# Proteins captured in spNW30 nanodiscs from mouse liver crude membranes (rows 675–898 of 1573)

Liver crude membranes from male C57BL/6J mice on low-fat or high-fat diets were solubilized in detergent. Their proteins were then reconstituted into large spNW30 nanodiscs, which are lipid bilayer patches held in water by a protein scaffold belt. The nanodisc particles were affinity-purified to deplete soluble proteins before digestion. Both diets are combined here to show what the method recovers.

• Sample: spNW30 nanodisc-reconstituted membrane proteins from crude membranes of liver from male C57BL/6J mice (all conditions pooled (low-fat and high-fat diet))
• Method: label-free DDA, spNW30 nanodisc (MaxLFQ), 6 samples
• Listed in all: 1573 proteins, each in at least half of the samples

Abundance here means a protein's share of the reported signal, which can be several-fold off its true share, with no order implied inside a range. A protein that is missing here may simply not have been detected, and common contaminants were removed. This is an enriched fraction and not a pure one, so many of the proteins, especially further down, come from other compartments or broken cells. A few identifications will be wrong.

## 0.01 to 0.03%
A1cf (APOBEC1 complementation factor): usual location: nucleus and endoplasmic reticulum; Abca6 (ATP-binding cassette sub-family A member 6): usual location: Golgi; Abcb4 (Phosphatidylcholine translocator ABCB4): usual location: cell membrane and apical cell membrane; Abcb8 (Mitochondrial potassium channel ATP-binding subunit): usual location: mitochondrion; Abcc3 (ATP-binding cassette sub-family C member 3): usual location: basolateral cell membrane and basal cell membrane; Abhd16a (Phosphatidylserine lipase ABHD16A): usual location: membrane; Abhd3 (Phospholipase ABHD3): usual location: membrane; Abhd6 (Monoacylglycerol lipase ABHD6): usual location: late endosome membrane and lysosome; Acot12 (Acetyl-coenzyme A thioesterase): usual location: cytoplasm and cytosol.
Acsf2 (Medium-chain acyl-CoA ligase ACSF2, mitochondrial): usual location: mitochondrion; Adpgk (ADP-dependent glucokinase): usual location: secreted; Afg3l2 (Mitochondrial inner membrane m-AAA protease component AFG3L2): usual location: mitochondrion; Agmo (Alkylglycerol monooxygenase): usual location: endoplasmic reticulum; Aldh16a1 (Aldehyde dehydrogenase family 16 member A1); Aldh1a7 (Aldehyde dehydrogenase, cytosolic 1): usual location: cytoplasm; Aldh8a1 (2-aminomuconic semialdehyde dehydrogenase): usual location: cytoplasm; Alg10b (Dol-P-Glc:Glc(2)Man(9)GlcNAc(2)-PP-Dol alpha-1,2-glucosyltransferase): usual location: endoplasmic reticulum; Alg5 (Dolichyl-phosphate beta-glucosyltransferase): usual location: endoplasmic reticulum.
Alg9 (Alpha-1,2-mannosyltransferase ALG9): usual location: endoplasmic reticulum; Apoh (Beta-2-glycoprotein 1): usual location: secreted; Arl1 (ADP-ribosylation factor-like protein 1): usual location: Golgi and membrane; Atad3a (ATPase family AAA domain-containing protein 3A): usual location: mitochondrion; Atp1b3 (Sodium/potassium-transporting ATPase subunit beta-3): usual location: apical cell membrane and basolateral cell membrane; Auh (Methylglutaconyl-CoA hydratase, mitochondrial): usual location: mitochondrion; Bbox1 (Gamma-butyrobetaine dioxygenase): usual location: cytoplasm; Bcl2l13 (Bcl-2-like protein 13): usual location: mitochondrion; Bcs1l (Mitochondrial chaperone BCS1): usual location: mitochondrion.
Bet1 (BET1 homolog): usual location: endoplasmic reticulum and Golgi; Bst2 (Bone marrow stromal antigen 2): usual location: Golgi and cell membrane; Calm1 (Calmodulin-1): usual location: cytoplasm and cytoskeleton; Ccdc51 (Mitochondrial potassium channel): usual location: mitochondrion; Cd302 (CD302 antigen): usual location: membrane and cell projection; Ces2e (Pyrethroid hydrolase Ces2e): usual location: microsome; Chp1 (Calcineurin B homologous protein 1): usual location: nucleus and cytoplasm; Ckmt2 (Creatine kinase S-type, mitochondrial): usual location: mitochondrion; Clptm1 (Putative lipid scramblase CLPTM1): usual location: membrane.
Coq8a (Atypical kinase COQ8A, mitochondrial): usual location: mitochondrion; Coq9 (Ubiquinone biosynthesis protein COQ9, mitochondrial): usual location: mitochondrion; Cp (Ceruloplasmin): usual location: secreted; Cpne3 (Copine-3): usual location: nucleus and cytoplasm; Cr1l (Complement component receptor 1-like protein): usual location: membrane; Creld1 (Protein disulfide isomerase Creld1): usual location: membrane; Cyp2u1 (Cytochrome P450 2U1): usual location: endoplasmic reticulum and microsome membrane; Cyp3a25 (Cytochrome P450 3A25): usual location: endoplasmic reticulum and microsome membrane; Cyp4a10 (Cytochrome P450 4A10): usual location: endoplasmic reticulum and microsome membrane.
Dap3 (Small ribosomal subunit protein mS29): usual location: mitochondrion; Ddb1 (DNA damage-binding protein 1): usual location: cytoplasm and nucleus; Ddx3y (ATP-dependent RNA helicase DDX3Y): usual location: cytoplasm and nucleus; Ddx5 (Probable ATP-dependent RNA helicase DDX5): usual location: nucleus and nucleolus; Dera (Deoxyribose-phosphate aldolase): usual location: cytoplasm and cytoplasmic granule; Dhcr24 (Delta(24)-sterol reductase): usual location: endoplasmic reticulum and Golgi; Dhrs3 (Short-chain dehydrogenase/reductase 3): usual location: membrane; Dhrs7 (Dehydrogenase/reductase SDR family member 7): usual location: endoplasmic reticulum; Dhrs7b (Dehydrogenase/reductase SDR family member 7B): usual location: endoplasmic reticulum.
Dhx9 (ATP-dependent RNA helicase A): usual location: nucleus and nucleoplasm; Dmac1 (Distal membrane-arm assembly complex protein 1): usual location: mitochondrion; Dnaja2 (DnaJ homolog subfamily A member 2): usual location: membrane; Dnajc22 (DnaJ homolog subfamily C member 22): usual location: membrane; Echdc3 (Enoyl-CoA hydratase domain-containing protein 3, mitochondrial): usual location: mitochondrion; Eci1 (Enoyl-CoA delta isomerase 1, mitochondrial): usual location: mitochondrion; Ecsit (Evolutionarily conserved signaling intermediate in Toll pathway, mitochondrial): usual location: cytoplasm and nucleus; Eef1e1 (Eukaryotic translation elongation factor 1 epsilon-1): usual location: cytoplasm and nucleus; Eef1g (Elongation factor 1-gamma).
Eefsec (Selenocysteine-specific elongation factor): usual location: cytoplasm and nucleus; Ei24 (Etoposide-induced protein 2.4): usual location: nucleus and cytoplasm; Enpp1 (Ectonucleotide pyrophosphatase/phosphodiesterase family member 1): usual location: cell membrane and basolateral cell membrane; Ergic3 (Endoplasmic reticulum-Golgi intermediate compartment protein 3): usual location: endoplasmic reticulum and Golgi; Ermp1 (Endoplasmic reticulum metallopeptidase 1): usual location: endoplasmic reticulum; Etfa (Electron transfer flavoprotein subunit alpha, mitochondrial): usual location: mitochondrion; Etfb (Electron transfer flavoprotein subunit beta): usual location: mitochondrion; Eva1a (Protein eva-1 homolog A): usual location: endoplasmic reticulum and lysosome; Fam210a (Protein FAM210A): usual location: membrane and mitochondrion.
Fam210b (Protein FAM210B, mitochondrial): usual location: mitochondrion; Fbp1 (Fructose-1,6-bisphosphatase 1); Fcgr2 (Low affinity immunoglobulin gamma Fc region receptor II): usual location: cell membrane and cytoplasm; Fmo2 (Dimethylaniline monooxygenase [N-oxide-forming] 2): usual location: microsome membrane and endoplasmic reticulum; Gclc (Glutamate--cysteine ligase catalytic subunit); Gne (Bifunctional UDP-N-acetylglucosamine 2-epimerase/N-acetylmannosamine kinase): usual location: cytoplasm and cytosol; Gpd1 (Glycerol-3-phosphate dehydrogenase [NAD(+)], cytoplasmic): usual location: cytoplasm; Grn (Progranulin): usual location: secreted and lysosome; Gstk1 (Glutathione S-transferase kappa 1): usual location: mitochondrion.
Gstm1 (Glutathione S-transferase Mu 1): usual location: cytoplasm; H2-Q10 (H-2 class I histocompatibility antigen, Q10 alpha chain): usual location: membrane; H3-5 (Histone H3.3C): usual location: nucleus and chromosome; Hadh (Hydroxyacyl-coenzyme A dehydrogenase, mitochondrial): usual location: mitochondrion and nucleus; Higd2a (HIG1 domain family member 2A): usual location: mitochondrion; Hmgcl (Hydroxymethylglutaryl-CoA lyase, mitochondrial): usual location: mitochondrion and peroxisome; Hmox2 (Heme oxygenase 2): usual location: microsome membrane and endoplasmic reticulum; Hnrnpa3 (Heterogeneous nuclear ribonucleoprotein A3): usual location: nucleus; Hnrnpk (Heterogeneous nuclear ribonucleoprotein K): usual location: cytoplasm and nucleus.
Hp (Haptoglobin): usual location: secreted; Hpd (4-hydroxyphenylpyruvate dioxygenase): usual location: cytoplasm and endoplasmic reticulum; Hsd17b7 (3-keto-steroid reductase/17-beta-hydroxysteroid dehydrogenase 7): usual location: endoplasmic reticulum; Hspa13 (Heat shock 70 kDa protein 13): usual location: microsome and endoplasmic reticulum; Hspg2 (Basement membrane-specific heparan sulfate proteoglycan core protein): usual location: secreted and extracellular space; Hyal2 (Hyaluronidase-2): usual location: cell membrane; Idh1 (Isocitrate dehydrogenase [NADP] cytoplasmic): usual location: cytoplasm and cytosol; Ier3ip1 (Immediate early response 3-interacting protein 1): usual location: endoplasmic reticulum; Ilvbl (2-hydroxyacyl-CoA lyase 2): usual location: endoplasmic reticulum.
Irgm1 (Immunity-related GTPase family M protein 1): usual location: Golgi and cell membrane; Jagn1 (Protein jagunal homolog 1): usual location: endoplasmic reticulum; Kdelr2 (ER lumen protein-retaining receptor 2): usual location: endoplasmic reticulum and Golgi; Keg1 (Glycine N-acyltransferase-like protein Keg1): usual location: cytoplasm and cytoskeleton; Krt8 (Keratin, type II cytoskeletal 8): usual location: cytoplasm and nucleus; Krtcap2 (Dolichyl-diphosphooligosaccharide--protein glycosyltransferase subunit KCP2): usual location: endoplasmic reticulum; Kynu (Kynureninase): usual location: cytoplasm and cytosol; L2hgdh (L-2-hydroxyglutarate dehydrogenase, mitochondrial): usual location: mitochondrion; Lclat1 (Lysocardiolipin acyltransferase 1): usual location: endoplasmic reticulum.
Ldhd (Probable D-lactate dehydrogenase, mitochondrial): usual location: mitochondrion; Lmf2 (Lipase maturation factor 2): usual location: endoplasmic reticulum; Lonp1 (Lon protease homolog, mitochondrial): usual location: mitochondrion; Lrba (Lipopolysaccharide-responsive and beige-like anchor protein): usual location: cell membrane and endoplasmic reticulum; Lss (Lanosterol synthase): usual location: endoplasmic reticulum; Magt1 (Dolichyl-diphosphooligosaccharide--protein glycosyltransferase subunit MAGT1): usual location: cell membrane and endoplasmic reticulum; Man1a1 (Mannosyl-oligosaccharide 1,2-alpha-mannosidase IA): usual location: Golgi; Mgat2 (Alpha-1,6-mannosyl-glycoprotein 2-beta-N-acetylglucosaminyltransferase): usual location: Golgi; Micos13 (MICOS complex subunit MIC13): usual location: mitochondrion.
Mmgt1 (ER membrane protein complex subunit 5): usual location: endoplasmic reticulum and Golgi; Mrc1 (Macrophage mannose receptor 1): usual location: endosome membrane and cell membrane; Mrpl14 (Large ribosomal subunit protein uL14m): usual location: mitochondrion; Mrpl50 (Large ribosomal subunit protein mL50): usual location: mitochondrion; Mrps11 (Small ribosomal subunit protein uS11m): usual location: mitochondrion; Mrps12 (Small ribosomal subunit protein uS12m): usual location: mitochondrion; Mrps22 (Small ribosomal subunit protein mS22): usual location: mitochondrion; Mrps31 (Small ribosomal subunit protein mS31): usual location: mitochondrion; Msmo1 (Methylsterol monooxygenase 1): usual location: endoplasmic reticulum.
Msra (Mitochondrial peptide methionine sulfoxide reductase): usual location: mitochondrion and cytoplasm; mt-Nd2 (NADH-ubiquinone oxidoreductase chain 2): usual location: mitochondrion; Mtfp1 (Mitochondrial fission process protein 1): usual location: mitochondrion; Mug1 (Murinoglobulin-1): usual location: secreted; Mul1 (Mitochondrial ubiquitin ligase activator of NFKB 1): usual location: mitochondrion and peroxisome; Nadk2 (NAD kinase 2, mitochondrial): usual location: mitochondrion; Nceh1 (Neutral cholesterol ester hydrolase 1): usual location: cell membrane and microsome; Nomo1 (BOS complex subunit NOMO1): usual location: endoplasmic reticulum; Npc1 (NPC intracellular cholesterol transporter 1): usual location: late endosome membrane and lysosome.
Nptn (Neuroplastin): usual location: cell membrane and postsynaptic density; Opa3 (Optic atrophy 3 protein homolog): usual location: mitochondrion; Oplah (5-oxoprolinase): usual location: cytoplasm and cytosol; Ormdl3 (ORM1-like protein 3): usual location: endoplasmic reticulum; Osbpl1a (Oxysterol-binding protein-related protein 1): usual location: late endosome; Osbpl9 (Oxysterol-binding protein-related protein 9): usual location: late endosome membrane and Golgi; Pdia3 (Protein disulfide-isomerase A3): usual location: endoplasmic reticulum and melanosome; Pemt (Phosphatidylethanolamine N-methyltransferase): usual location: endoplasmic reticulum and mitochondrion; Pex11a (Peroxisomal membrane protein 11A): usual location: peroxisome.
Pex14 (Peroxisomal membrane protein PEX14): usual location: peroxisome; Pex16 (Peroxisomal membrane protein PEX16): usual location: peroxisome; Pex5 (Peroxisomal targeting signal 1 receptor): usual location: cytoplasm and cytosol; Pfkl (ATP-dependent 6-phosphofructokinase, liver type): usual location: cytoplasm; Pigr (Polymeric immunoglobulin receptor): usual location: cell membrane and secreted; Pitpnb (Phosphatidylinositol transfer protein beta isoform): usual location: Golgi and endoplasmic reticulum; Plin2 (Perilipin-2): usual location: membrane and lipid droplet; Plpp1 (Phospholipid phosphatase 1): usual location: cell membrane and apical cell membrane; Prkcsh (Glucosidase 2 subunit beta): usual location: endoplasmic reticulum.
Prpsap1 (Phosphoribosyl pyrophosphate synthase-associated protein 1); Psmc2 (26S proteasome regulatory subunit 7): usual location: cytoplasm; Psmc3 (26S proteasome regulatory subunit 6A): usual location: cytoplasm and nucleus; Psmc5 (26S proteasome regulatory subunit 8): usual location: cytoplasm and nucleus; Psmc6 (26S proteasome regulatory subunit 10B): usual location: cytoplasm and nucleus; Psmd1 (26S proteasome non-ATPase regulatory subunit 1); Psmd12 (26S proteasome non-ATPase regulatory subunit 12); Psmd13 (26S proteasome non-ATPase regulatory subunit 13); Psmd2 (26S proteasome non-ATPase regulatory subunit 2).
Psmd3 (26S proteasome non-ATPase regulatory subunit 3); Psmd4 (26S proteasome non-ATPase regulatory subunit 4); Psmd8 (26S proteasome non-ATPase regulatory subunit 8); Ptrh2 (Peptidyl-tRNA hydrolase 2, mitochondrial): usual location: mitochondrion; Pycr3 (Pyrroline-5-carboxylate reductase 3): usual location: cytoplasm; Pzp (Pregnancy zone protein): usual location: secreted; Q5EBG8 (Uncharacterized protein C1orf50 homolog); Q9CYS6 (Uncharacterized protein C2orf72 homolog); Rab11b (Ras-related protein Rab-11B): usual location: recycling endosome membrane and cytoplasmic vesicle.
Rab2a (Ras-related protein Rab-2A): usual location: endoplasmic reticulum and melanosome; Rab6a (Ras-related protein Rab-6A): usual location: Golgi and cytoplasmic vesicle; Rhot1 (Mitochondrial Rho GTPase 1): usual location: mitochondrion; Rhot2 (Mitochondrial Rho GTPase 2): usual location: mitochondrion; Rpl22 (Large ribosomal subunit protein eL22): usual location: cytoplasm; Rpl27 (Large ribosomal subunit protein eL27): usual location: cytoplasm and cytosol; Rpl27a (Large ribosomal subunit protein uL15): usual location: cytoplasm; Rpl30 (Large ribosomal subunit protein eL30): usual location: cytoplasm; Rpl37a (Large ribosomal subunit protein eL43): usual location: cytoplasm.
Rplp2 (Large ribosomal subunit protein P2); Rps23 (Small ribosomal subunit protein uS12): usual location: cytoplasm and cytosol; Rps26 (Small ribosomal subunit protein eS26): usual location: cytoplasm and cytosol; Rps8 (Small ribosomal subunit protein eS8): usual location: cytoplasm and membrane; Rps9 (Small ribosomal subunit protein uS4): usual location: cytoplasm and nucleus; Rtn4 (Reticulon-4): usual location: endoplasmic reticulum and cell membrane; Sco2 (Protein SCO2 homolog, mitochondrial): usual location: mitochondrion; Sdr39u1 (Epimerase family protein SDR39U1); Sec63 (Translocation protein SEC63 homolog): usual location: endoplasmic reticulum.
Selenbp1 (Methanethiol oxidase): usual location: nucleus and cytoplasm; Sepsecs (O-phosphoseryl-tRNA(Sec) selenium transferase): usual location: cytoplasm; Sfxn2 (Sideroflexin-2): usual location: mitochondrion; Slc25a25 (Mitochondrial adenyl nucleotide antiporter SLC25A25): usual location: mitochondrion; Slc25a44 (Solute carrier family 25 member 44): usual location: mitochondrion; Slc2a9 (Solute carrier family 2, facilitated glucose transporter member 9): usual location: basolateral cell membrane and apical cell membrane; Slc33a1 (Acetyl-coenzyme A transporter 1): usual location: endoplasmic reticulum; Slc39a7 (Zinc transporter SLC39A7): usual location: endoplasmic reticulum and Golgi; Slc6a12 (Sodium- and chloride-dependent betaine transporter): usual location: basolateral cell membrane and cell membrane.
Slirp (SRA stem-loop-interacting RNA-binding protein, mitochondrial): usual location: mitochondrion and nucleus; Sqor (Sulfide:quinone oxidoreductase, mitochondrial): usual location: mitochondrion; Steap4 (Metalloreductase STEAP4): usual location: cell membrane and Golgi; Stim1 (Stromal interaction molecule 1): usual location: cell membrane and endoplasmic reticulum; Stom (Stomatin): usual location: cell membrane and cytoplasm; Sts (Steryl-sulfatase): usual location: microsome membrane and endoplasmic reticulum; Tapt1 (Transmembrane anterior posterior transformation protein 1): usual location: cytoplasm and cytoskeleton; Tdo2 (Tryptophan 2,3-dioxygenase); Tfr2 (Transferrin receptor protein 2): usual location: cell membrane and cytoplasm.
Timm23 (Mitochondrial import inner membrane translocase subunit Tim23): usual location: mitochondrion; Timm29 (Mitochondrial import inner membrane translocase subunit Tim29): usual location: mitochondrion; Timm9 (Mitochondrial import inner membrane translocase subunit Tim9): usual location: mitochondrion; Tkfc (Triokinase/FMN cyclase); Tlcd4 (TLC domain-containing protein 4): usual location: membrane; Tmem109 (Voltage-gated monoatomic cation channel TMEM109): usual location: nucleus and endoplasmic reticulum; Tmem135 (Transmembrane protein 135): usual location: mitochondrion and peroxisome; Tmx1 (Thioredoxin-related transmembrane protein 1): usual location: endoplasmic reticulum and mitochondrion; Tmx2 (Thioredoxin-related transmembrane protein 2): usual location: endoplasmic reticulum and mitochondrion.
Tor1aip1 (Torsin-1A-interacting protein 1): usual location: nucleus; Tpi1 (Triosephosphate isomerase): usual location: cytoplasm; Ttyh2 (Protein tweety homolog 2): usual location: cell membrane; Tuba1c (Tubulin alpha-1C chain): usual location: cytoplasm and cytoskeleton; Tufm (Elongation factor Tu, mitochondrial): usual location: mitochondrion; Ugdh (UDP-glucose 6-dehydrogenase); Vamp8 (Vesicle-associated membrane protein 8): usual location: lysosome and late endosome membrane; Vmp1 (Vacuole membrane protein 1): usual location: endoplasmic reticulum and cell membrane.